Title: Arabidopsis thaliana At1g30070 – Calcyclin-binding protein [AT1G30070]

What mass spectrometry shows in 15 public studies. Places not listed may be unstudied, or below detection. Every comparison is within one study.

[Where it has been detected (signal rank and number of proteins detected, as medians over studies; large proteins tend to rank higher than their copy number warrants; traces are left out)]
  seed  #2100 of 7800 (1 study)
  embryo  #1200 of 1900 (1 study)
  mature pollen  #1900 of 3700 (1 study)
  seedling  #3200 of 5400 (4 studies, 2500 to 3600)
  root  #3900 of 7100 (2 studies, 3700 to 4100)

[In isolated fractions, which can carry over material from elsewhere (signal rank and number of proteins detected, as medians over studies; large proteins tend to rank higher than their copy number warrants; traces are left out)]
  seed, monosomes  #1600 of 6300 (1 study)

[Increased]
  imbibed (48 h) vs after-ripened seeds, monosomal fraction — seeds of Arabidopsis thaliana accession Cvi-0 — 2x (n=3)
  Cvi-0 vs Col-0, imbibed seeds, monosomal fraction — seeds of Arabidopsis thaliana accession Cvi-0 vs seeds of Arabidopsis thaliana accession Col-0 — 2.4x (n=3)
  Cvi-0 vs Col-0, imbibed seeds, polysomal fraction — seeds of Arabidopsis thaliana accession Cvi-0 vs seeds of Arabidopsis thaliana accession Col-0 — 8.4x (n=3)
  heat acclimation (37 °C, 4.5 h) vs control 22 °C, rof1 rof2 double mutant — rof1 rof2 double mutant Arabidopsis thaliana seedlings — 7x (n=3)

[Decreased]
  rof1 rof2 double mutant vs wild type, both at 22 °C — rof1 rof2 double mutant Arabidopsis thaliana seedlings vs wild-type Arabidopsis thaliana seedlings — 3.4x (n=3)
  nitrogen starvation vs control with nitrogen — Arabidopsis thaliana Col-0 plants — 1.6x (n=4)
  carbon starvation vs control with carbon, in atg5 knockout — Arabidopsis thaliana plants — 1.9x (n=4)
  nitrogen starvation vs control with nitrogen, in atg5 knockout — Arabidopsis thaliana plants — 2.1x (n=4)
  nitrogen starvation vs control with nitrogen, in atg7 knockout — Arabidopsis thaliana plants — 1.5x (n=4)

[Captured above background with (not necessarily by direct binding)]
  MKK2-TurboID pull-down vs TurboID alone — streptavidin-enriched biotinylated proteins from aerial parts of estradiol-induced transgenic Arabidopsis thaliana plants — quantified only in MKK2-TurboID (n=3)
  TurboID-ROP6 pull-down vs TurboID-YFP alone, both mock-treated — streptavidin pull-downs from 7-day-old Arabidopsis thaliana seedlings expressing TurboID-Venus-ROP6 vs streptavidin pull-downs from 7-day-old Arabidopsis thaliana seedlings expressing TurboID-YFP — 4.4x (n=3)
  TurboID-ROP6 pull-down vs TurboID-YFP alone, both IAA-treated — streptavidin pull-downs from 7-day-old Arabidopsis thaliana seedlings expressing TurboID-Venus-ROP6 vs streptavidin pull-downs from 7-day-old Arabidopsis thaliana seedlings expressing TurboID-YFP — 2.9x (n=3)
  NRL5-miniTurbo pull-down vs promoter-only YFP-miniTurbo, both on control plates — miniTurbo proximity-labelling pull-downs from Arabidopsis thaliana seedlings — 3.1x (n=6)